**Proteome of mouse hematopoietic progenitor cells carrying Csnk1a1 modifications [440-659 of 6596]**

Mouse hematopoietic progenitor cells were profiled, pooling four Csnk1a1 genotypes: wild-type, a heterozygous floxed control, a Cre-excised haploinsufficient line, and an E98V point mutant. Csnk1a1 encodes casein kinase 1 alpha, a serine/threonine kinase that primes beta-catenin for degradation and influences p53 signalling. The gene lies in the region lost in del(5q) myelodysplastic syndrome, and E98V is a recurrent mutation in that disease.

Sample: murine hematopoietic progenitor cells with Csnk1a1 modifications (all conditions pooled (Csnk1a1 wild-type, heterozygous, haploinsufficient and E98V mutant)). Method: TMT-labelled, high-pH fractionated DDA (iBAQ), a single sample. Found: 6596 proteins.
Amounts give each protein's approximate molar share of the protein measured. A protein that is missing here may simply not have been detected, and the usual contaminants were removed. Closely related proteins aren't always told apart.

| Rank | Symbol | Accession | Name | Share (%) |
| --- | --- | --- | --- | --- |
| 440 | Psmb1 | O09061 | Proteasome subunit beta type-1 | 0.038 |
| 441 | Pdha1 | P35486 | Pyruvate dehydrogenase E1 component subunit alpha, somatic form, mitochondrial | 0.038 |
| 442 | Cltc | Q68FD5 | Clathrin heavy chain 1 | 0.038 |
| 443 | Actr3 | Q99JY9 | Actin-related protein 3 | 0.038 |
| 444 | Gsto1 | O09131 | Glutathione S-transferase omega-1 | 0.038 |
| 445 | Fkbp4 | P30416 | Peptidyl-prolyl cis-trans isomerase FKBP4 | 0.038 |
| 446 | Stom | P54116 | Stomatin | 0.038 |
| 447 | Psma4 | Q9R1P0 | Proteasome subunit alpha type-4 | 0.037 |
| 448 | Ndufb4 | Q9CQC7 | NADH dehydrogenase [ubiquinone] 1 beta subcomplex subunit 4 | 0.037 |
| 449 | Cyrib | Q921M7 | CYFIP-related Rac1 interactor B | 0.037 |
| 450 | Chmp4b | Q9D8B3 | Charged multivesicular body protein 4b | 0.037 |
| 451 | Hp1bp3 | Q3TEA8 | Heterochromatin protein 1-binding protein 3 | 0.037 |
| 452 | Ybx1 | P62960 | Y-box-binding protein 1 | 0.037 |
| 453 | Ssbp1 | Q9CYR0 | Single-stranded DNA-binding protein, mitochondrial | 0.037 |
| 454 | Mthfd1l | Q3V3R1 | Monofunctional C1-tetrahydrofolate synthase, mitochondrial | 0.037 |
| 455 | Rdx | P26043 | Radixin | 0.037 |
| 456 | Nudc | O35685 | Nuclear migration protein nudC | 0.037 |
| 457 | Lman1 | Q9D0F3 | Protein ERGIC-53 | 0.037 |
| 458 | Snrpb/Snrpn | P27048 | Small nuclear ribonucleoprotein-associated protein B | 0.037 |
| 459 | Ganab | Q8BHN3 | Neutral alpha-glucosidase AB | 0.037 |
| 460 | Oat | P29758 | Ornithine aminotransferase, mitochondrial | 0.037 |
| 461 | Cotl1 | Q9CQI6 | Coactosin-like protein | 0.036 |
| 462 | Uqcrfs1 | Q9CR68 | Cytochrome b-c1 complex subunit Rieske, mitochondrial | 0.036 |
| 463 | Srsf7 | Q8BL97 | Serine/arginine-rich splicing factor 7 | 0.036 |
| 464 | Arpc1b | Q9WV32 | Actin-related protein 2/3 complex subunit 1B | 0.036 |
| 465 | Dhx9 | O70133 | ATP-dependent RNA helicase A | 0.036 |
| 466 | Ak2 | Q9WTP6 | Adenylate kinase 2, mitochondrial | 0.036 |
| 467 | H2-Q4 | Q8HWB2 | Histocompatibility 2, Q region locus 4 | 0.036 |
| 468 | Ezr | P26040 | Ezrin | 0.036 |
| 469 | Vps29 | Q9QZ88 | Vacuolar protein sorting-associated protein 29 | 0.035 |
| 470 | Eloc | P83940 | Elongin-C | 0.035 |
| 471 | Stt3a | P46978 | Dolichyl-diphosphooligosaccharide--protein glycosyltransferase subunit STT3A | 0.035 |
| 472 | Snrpa1 | P57784 | U2 small nuclear ribonucleoprotein A' | 0.035 |
| 473 | Slpi | P97430 | Antileukoproteinase | 0.035 |
| 474 | Echs1 | Q8BH95 | Enoyl-CoA hydratase, mitochondrial | 0.034 |
| 475 | Npc2 | Q9Z0J0 | NPC intracellular cholesterol transporter 2 | 0.034 |
| 476 | Pdhb | Q9D051 | Pyruvate dehydrogenase E1 component subunit beta, mitochondrial | 0.034 |
| 477 | Pabpc4 | Q6PHQ9 | Polyadenylate-binding protein | 0.034 |
| 478 | Kpnb1 | P70168 | Importin subunit beta-1 | 0.034 |
| 479 | H1-0 | P10922 | Histone H1.0 | 0.034 |
| 480 | Anxa5 | P48036 | Annexin A5 | 0.033 |
| 481 | Sap18 | O55128 | Histone deacetylase complex subunit SAP18 | 0.033 |
| 482 | Hmga2 | P52927 | High mobility group protein HMGI-C | 0.033 |
| 483 | Ass1 | P16460 | Argininosuccinate synthase | 0.033 |
| 484 | Eif2s3x | Q9Z0N1 | Eukaryotic translation initiation factor 2 subunit 3, X-linked | 0.033 |
| 485 | Ca2 | P00920 | Carbonic anhydrase 2 | 0.033 |
| 486 | Psmc5 | P62196 | 26S proteasome regulatory subunit 8 | 0.033 |
| 487 | H2-Q7/H2-Q9 | P14429 | H-2 class I histocompatibility antigen, Q7 alpha chain | 0.033 |
| 488 | Nop56 | Q9D6Z1 | Nucleolar protein 56 | 0.033 |
| 489 | Prmt1 | Q9JIF0 | Protein arginine N-methyltransferase 1 | 0.033 |
| 490 | Lman2 | Q9DBH5 | Vesicular integral-membrane protein VIP36 | 0.033 |
| 491 | Tpm4 | Q6IRU2 | Tropomyosin alpha-4 chain | 0.033 |
| 492 | Prdx3 | P20108 | Thioredoxin-dependent peroxide reductase, mitochondrial | 0.033 |
| 493 | Sec11a | Q9R0P6 | Signal peptidase complex catalytic subunit SEC11A | 0.033 |
| 494 | Txnl1 | Q8CDN6 | Thioredoxin-like protein 1 | 0.033 |
| 495 | Fermt3 | Q8K1B8 | Fermitin family homolog 3 | 0.032 |
| 496 | Nucb1 | Q02819 | Nucleobindin-1 | 0.032 |
| 497 | Magoh | P61327 | Protein mago nashi homolog | 0.032 |
| 498 | Pck2 | Q8BH04 | Phosphoenolpyruvate carboxykinase [GTP], mitochondrial | 0.032 |
| 499 | Srsf5 | O35326 | Serine/arginine-rich splicing factor 5 | 0.032 |
| 500 | Psmc3 | O88685 | 26S proteasome regulatory subunit 6A | 0.032 |
| 501 | Idh3b | Q91VA7 | Isocitrate dehydrogenase | 0.032 |
| 502 | Gusb | P12265 | Beta-glucuronidase | 0.032 |
| 503 | Nap1l1 | P28656 | Nucleosome assembly protein 1-like 1 | 0.032 |
| 504 | Cd47 | Q61735 | Leukocyte surface antigen CD47 | 0.031 |
| 505 | Cdc37 | Q61081 | Hsp90 co-chaperone Cdc37 | 0.031 |
| 506 | Atp2a2 | O55143 | Sarcoplasmic/endoplasmic reticulum calcium ATPase 2 | 0.031 |
| 507 | Eif3a | P23116 | Eukaryotic translation initiation factor 3 subunit A | 0.031 |
| 508 | Rab14 | Q91V41 | Ras-related protein Rab-14 | 0.031 |
| 509 | Ctsd | P18242 | Cathepsin D | 0.031 |
| 510 | Spcs2 | Q9CYN2 | Signal peptidase complex subunit 2 | 0.031 |
| 511 | Dnaja2 | Q9QYJ0 | DnaJ homolog subfamily A member 2 | 0.031 |
| 512 | Por | P37040 | NADPH--cytochrome P450 reductase | 0.031 |
| 513 | C1qbp | O35658 | Complement component 1 Q subcomponent-binding protein, mitochondrial | 0.03 |
| 514 | Tmed9 | Q99KF1 | Transmembrane emp24 domain-containing protein 9 | 0.03 |
| 515 | Galk1 | Q9R0N0 | Galactokinase | 0.03 |
| 516 | Tomm40 | Q9QYA2 | Mitochondrial import receptor subunit TOM40 homolog | 0.03 |
| 517 | Cnn3 | Q9DAW9 | Calponin-3 | 0.03 |
| 518 | Gpx1 | P11352 | Glutathione peroxidase 1 | 0.03 |
| 519 | Cox6b1 | P56391 | Cytochrome c oxidase subunit 6B1 | 0.03 |
| 520 | Hadh | Q61425 | Hydroxyacyl-coenzyme A dehydrogenase, mitochondrial | 0.03 |
| 521 | Sec61a1 | P61620 | Protein transport protein Sec61 subunit alpha isoform 1 | 0.03 |
| 522 | H2-Q8 | P14430 | H-2 class I histocompatibility antigen, Q8 alpha chain | 0.03 |
| 523 | Atic | Q9CWJ9 | Bifunctional purine biosynthesis protein ATIC | 0.03 |
| 524 | Srsf4 | Q8VE97 | Serine/arginine-rich splicing factor 4 | 0.03 |
| 525 | Vamp3 | P63024 | Vesicle-associated membrane protein 3 | 0.03 |
| 526 | Suclg1 | Q9WUM5 | Succinate--CoA ligase [ADP/GDP-forming] subunit alpha, mitochondrial | 0.03 |
| 527 | Anxa6 | P14824 | Annexin A6 | 0.03 |
| 528 | Psma2 | P49722 | Proteasome subunit alpha type-2 | 0.03 |
| 529 | Arpc5 | Q9CPW4 | Actin-related protein 2/3 complex subunit 5 | 0.03 |
| 530 | Sfxn1 | Q99JR1 | Sideroflexin-1 | 0.03 |
| 531 | Rhog | P84096 | Rho-related GTP-binding protein RhoG | 0.03 |
| 532 | Gnai3 | Q9DC51 | Guanine nucleotide-binding protein G(i) subunit alpha-3 | 0.029 |
| 533 | Ndufb1 | P0DN34 | NADH dehydrogenase [ubiquinone] 1 beta subcomplex subunit 1 | 0.029 |
| 534 | Nop58 | Q6DFW4 | Nucleolar protein 58 | 0.029 |
| 535 | Tra2b | P62996 | Transformer-2 protein homolog beta | 0.029 |
| 536 | Srm | Q64674 | Spermidine synthase | 0.029 |
| 537 | Alyref | O08583 | THO complex subunit 4 | 0.029 |
| 538 | Esd | Q9R0P3 | S-formylglutathione hydrolase | 0.029 |
| 539 | Fbll1 | Q80WS3 | RNA 2'-O-methyltransferase FBLL1 | 0.029 |
| 540 | Ptpn6 | P29351 | Tyrosine-protein phosphatase non-receptor type 6 | 0.029 |
| 541 | Ndufa5 | Q9CPP6 | NADH dehydrogenase [ubiquinone] 1 alpha subcomplex subunit 5 | 0.029 |
| 542 | Nipsnap3b | Q9CQE1 | Protein NipSnap homolog 3B | 0.029 |
| 543 | Capzb | P47757 | F-actin-capping protein subunit beta | 0.029 |
| 544 | Igf2bp3 | Q9CPN8 | Insulin-like growth factor 2 mRNA-binding protein 3 | 0.028 |
| 545 | Bub3 | Q9WVA3 | Mitotic checkpoint protein BUB3 | 0.028 |
| 546 | Cyb5r3 | Q9DCN2 | NADH-cytochrome b5 reductase 3 | 0.028 |
| 547 | Eif1ax/Eif1a | Q8BMJ3 | Eukaryotic translation initiation factor 1A, X-chromosomal | 0.028 |
| 548 | Asph | Q8BSY0 | Aspartyl/asparaginyl beta-hydroxylase | 0.028 |
| 549 | Timm13 | P62075 | Mitochondrial import inner membrane translocase subunit Tim13 | 0.028 |
| 550 | Luc7l2 | Q7TNC4 | Putative RNA-binding protein Luc7-like 2 | 0.028 |
| 551 | Nars1 | Q8BP47 | Asparagine--tRNA ligase, cytoplasmic | 0.028 |
| 552 | Psmc6 | P62334 | 26S proteasome regulatory subunit 10B | 0.028 |
| 553 | Eif1 | P48024 | Eukaryotic translation initiation factor 1 | 0.028 |
| 554 | Emb | P21995 | Embigin | 0.028 |
| 555 | Bri3bp | Q8BXV2 | BRI3-binding protein | 0.028 |
| 556 | Hspa4 | Q61316 | Heat shock 70 kDa protein 4 | 0.028 |
| 557 | U2af1 | Q9D883 | Splicing factor U2AF 35 kDa subunit | 0.028 |
| 558 | Lsm3 | P62311 | U6 snRNA-associated Sm-like protein LSm3 | 0.028 |
| 559 | Capza2 | P47754 | F-actin-capping protein subunit alpha-2 | 0.028 |
| 560 | Nt5dc2 | A0A2I3BR81 | 5'-nucleotidase domain containing 2 | 0.028 |
| 561 | Psma6 | Q9QUM9 | Proteasome subunit alpha type-6 | 0.028 |
| 562 | Pgls | Q9CQ60 | 6-phosphogluconolactonase | 0.027 |
| 563 | Ppid | Q9CR16 | Peptidyl-prolyl cis-trans isomerase D | 0.027 |
| 564 | Slc3a2 | P10852 | Amino acid transporter heavy chain SLC3A2 | 0.027 |
| 565 | Hsd17b12 | O70503 | Very-long-chain 3-oxoacyl-CoA reductase | 0.027 |
| 566 | Mesd | Q9ERE7 | LRP chaperone MESD | 0.027 |
| 567 | Psmd3 | P14685 | 26S proteasome non-ATPase regulatory subunit 3 | 0.027 |
| 568 | Tfrc | Q62351 | Transferrin receptor protein 1 | 0.027 |
| 569 | Fkbp1a | P26883 | Peptidyl-prolyl cis-trans isomerase FKBP1A | 0.027 |
| 570 | Rbmxl1 | Q91VM5 | RNA binding motif protein, X-linked-like-1 | 0.027 |
| 571 | Spcs1 | Q9D958 | Signal peptidase complex subunit 1 | 0.027 |
| 572 | Nup62 | Q63850 | Nuclear pore glycoprotein p62 | 0.027 |
| 573 | U2af2 | P26369 | Splicing factor U2AF 65 kDa subunit | 0.027 |
| 574 | Fkbp3 | Q62446 | Peptidyl-prolyl cis-trans isomerase FKBP3 | 0.027 |
| 575 | Pklr | P53657 | Pyruvate kinase PKLR | 0.027 |
| 576 | Cdk1 | P11440 | Cyclin-dependent kinase 1 | 0.027 |
| 577 | Acaa2 | Q8BWT1 | 3-ketoacyl-CoA thiolase, mitochondrial | 0.026 |
| 578 | Eftud2 | O08810 | 116 kDa U5 small nuclear ribonucleoprotein component | 0.026 |
| 579 | Ube2n | P61089 | Ubiquitin-conjugating enzyme E2 N | 0.026 |
| 580 | Eif2s3y | Q9Z0N2 | Eukaryotic translation initiation factor 2 subunit 3, Y-linked | 0.026 |
| 581 | Dhfr | P00375 | Dihydrofolate reductase | 0.026 |
| 582 | Mapre1 | Q61166 | Microtubule-associated protein RP/EB family member 1 | 0.026 |
| 583 | Rbm8a | Q9CWZ3 | RNA-binding protein 8A | 0.026 |
| 584 | Cyc1 | Q9D0M3 | Cytochrome c1, heme protein, mitochondrial | 0.026 |
| 585 | Cap1 | P40124 | Adenylyl cyclase-associated protein 1 | 0.026 |
| 586 | Eif2s1 | Q6ZWX6 | Eukaryotic translation initiation factor 2 subunit 1 | 0.026 |
| 587 | Arpc3 | Q9JM76 | Actin-related protein 2/3 complex subunit 3 | 0.026 |
| 588 | Hint1 | P70349 | Adenosine 5'-monophosphoramidase HINT1 | 0.026 |
| 589 | Eif4e | P63073 | Eukaryotic translation initiation factor 4E | 0.026 |
| 590 | Ndufb5 | Q9CQH3 | NADH dehydrogenase [ubiquinone] 1 beta subcomplex subunit 5, mitochondrial | 0.026 |
| 591 | Rbm14 | Q8C2Q3 | RNA-binding protein 14 | 0.026 |
| 592 | Psmd11 | Q8BG32 | 26S proteasome non-ATPase regulatory subunit 11 | 0.026 |
| 593 | Ogdh | Q60597 | 2-oxoglutarate dehydrogenase complex component E1 | 0.026 |
| 594 | Lgals9 | O08573 | Galectin-9 | 0.025 |
| 595 | Rars1 | Q9D0I9 | Arginine--tRNA ligase, cytoplasmic | 0.025 |
| 596 | Cisd1 | Q91WS0 | CDGSH iron-sulfur domain-containing protein 1 | 0.025 |
| 597 | Ppp1cb | P62141 | Serine/threonine-protein phosphatase PP1-beta catalytic subunit | 0.025 |
| 598 | Cox7b | P56393 | Cytochrome c oxidase subunit 7B, mitochondrial | 0.025 |
| 599 | Arl6ip5 | Q8R5J9 | PRA1 family protein 3 | 0.025 |
| 600 | Eif6 | O55135 | Eukaryotic translation initiation factor 6 | 0.025 |
| 601 | Rab5c | P35278 | Ras-related protein Rab-5C | 0.025 |
| 602 | Ahsa1 | Q8BK64 | Activator of 90 kDa heat shock protein ATPase homolog 1 | 0.025 |
| 603 | Eif3f | Q9DCH4 | Eukaryotic translation initiation factor 3 subunit F | 0.025 |
| 604 | Snrpa | Q62189 | U1 small nuclear ribonucleoprotein A | 0.025 |
| 605 | Eci1 | P42125 | Enoyl-CoA delta isomerase 1, mitochondrial | 0.025 |
| 606 | Vamp2 | P63044 | Vesicle-associated membrane protein 2 | 0.025 |
| 607 | Ybx3 | Q9JKB3 | Y-box-binding protein 3 | 0.025 |
| 608 | Bphl | Q8R164 | Serine hydrolase BPHL | 0.025 |
| 609 | Grpel1 | Q99LP6 | GrpE protein homolog 1, mitochondrial | 0.025 |
| 610 | Naa50 | Q6PGB6 | N-alpha-acetyltransferase 50 | 0.025 |
| 611 | Idh3g | P70404 | Isocitrate dehydrogenase [NAD] subunit gamma 1, mitochondrial | 0.025 |
| 612 | Vars1 | Q9Z1Q9 | Valine--tRNA ligase | 0.025 |
| 613 | Psmc2 | P46471 | 26S proteasome regulatory subunit 7 | 0.025 |
| 614 | Prdx5 | P99029 | Peroxiredoxin-5, mitochondrial | 0.025 |
| 615 | Matr3 | Q8K310 | Matrin-3 | 0.025 |
| 616 | Hm13 | Q9D8V0 | Signal peptide peptidase | 0.025 |
| 617 | Bzw1 | Q9CQC6 | eIF5-mimic protein 2 | 0.025 |
| 618 | Snrnp70 | Q62376 | U1 small nuclear ribonucleoprotein 70 kDa | 0.025 |
| 619 | Me2 | Q99KE1 | NAD-dependent malic enzyme, mitochondrial | 0.024 |
| 620 | Rtcb | Q99LF4 | RNA-splicing ligase RtcB homolog | 0.024 |
| 621 | S100a10 | P08207 | Protein S100-A10 | 0.024 |
| 622 | Snrpb2 | Q9CQI7 | U2 small nuclear ribonucleoprotein B'' | 0.024 |
| 623 | Aprt | P08030 | Adenine phosphoribosyltransferase | 0.024 |
| 624 | Hk3 | Q3TRM8 | Hexokinase-3 | 0.024 |
| 625 | Acadm | P45952 | Medium-chain specific acyl-CoA dehydrogenase, mitochondrial | 0.024 |
| 626 | Cbx1 | P83917 | Chromobox protein homolog 1 | 0.024 |
| 627 | Psmb8 | P28063 | Proteasome subunit beta type-8 | 0.024 |
| 628 | Prps2 | Q9CS42 | Ribose-phosphate pyrophosphokinase 2 | 0.024 |
| 629 | Chchd3 | Q9CRB9 | MICOS complex subunit Mic19 | 0.024 |
| 630 | Acly | Q91V92 | ATP-citrate synthase | 0.024 |
| 631 | Tomm20 | Q9DCC8 | Mitochondrial import receptor subunit TOM20 homolog | 0.024 |
| 632 | Pdap1 | Q3UHX2 | 28 kDa heat- and acid-stable phosphoprotein | 0.024 |
| 633 | Celf2 | Q9Z0H4 | CUGBP Elav-like family member 2 | 0.024 |
| 634 | Rrm1 | P07742 | Ribonucleoside-diphosphate reductase large subunit | 0.024 |
| 635 | Golm1 | Q91XA2 | Golgi membrane protein 1 | 0.024 |
| 636 | Ppp1cc | P63087 | Serine/threonine-protein phosphatase PP1-gamma catalytic subunit | 0.024 |
| 637 | Tomm70 | Q9CZW5 | Mitochondrial import receptor subunit TOM70 | 0.024 |
| 638 | Psmd12 | Q9D8W5 | 26S proteasome non-ATPase regulatory subunit 12 | 0.024 |
| 639 | G6pdx | Q00612 | Glucose-6-phosphate 1-dehydrogenase X | 0.024 |
| 640 | Smap | Q9R0P4 | Small acidic protein | 0.024 |
| 641 | Gspt1/Gspt2 | Q8R050 | Eukaryotic peptide chain release factor GTP-binding subunit ERF3A | 0.024 |
| 642 | Plek | Q9JHK5 | Pleckstrin | 0.024 |
| 643 | Gars1 | Q9CZD3 | Glycine--tRNA ligase | 0.024 |
| 644 | Kars1 | Q99MN1 | Lysine--tRNA ligase | 0.023 |
| 645 | Myl6b | Q8CI43 | Myosin light chain 6B | 0.023 |
| 646 | Glrx3 | Q9CQM9 | Glutaredoxin-3 | 0.023 |
| 647 | Ndufc2 | Q9CQ54 | NADH dehydrogenase [ubiquinone] 1 subunit C2 | 0.023 |
| 648 | Nsun2 | Q1HFZ0 | RNA cytosine C(5)-methyltransferase NSUN2 | 0.023 |
| 649 | Ilf2 | Q9CXY6 | Interleukin enhancer-binding factor 2 | 0.023 |
| 650 | Sec22b | O08547 | Vesicle-trafficking protein SEC22b | 0.023 |
| 651 | Dek | Q7TNV0 | Protein DEK | 0.023 |
| 652 | Psmc4 | P54775 | 26S proteasome regulatory subunit 6B | 0.023 |
| 653 | S100a6 | P14069 | Protein S100-A6 | 0.023 |
| 654 | Mapre2 | Q8R001 | Microtubule-associated protein RP/EB family member 2 | 0.023 |
| 655 | Tmed7 | D3YZZ5 | Transmembrane emp24 domain-containing protein 7 | 0.023 |
| 656 | Ergic1 | Q9DC16 | Endoplasmic reticulum-Golgi intermediate compartment protein 1 | 0.023 |
| 657 | Psmd14 | O35593 | 26S proteasome non-ATPase regulatory subunit 14 | 0.023 |
| 658 | Hnrnpr | Q8VHM5 | Heterogeneous nuclear ribonucleoprotein Q | 0.023 |
| 659 | Psmb3 | Q9R1P1 | Proteasome subunit beta type-3 | 0.023 |